## LOC100815500, Signal recognition particle receptor subunit beta in Glycine max

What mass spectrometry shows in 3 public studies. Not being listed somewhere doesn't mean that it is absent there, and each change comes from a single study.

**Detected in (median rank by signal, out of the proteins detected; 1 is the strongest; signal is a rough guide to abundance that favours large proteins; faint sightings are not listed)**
• root [#2000 of 5500 (1 study)]
• radicle [#1800 of 3100 (1 study)]
• leaf [#4900 of 7200 (1 study)]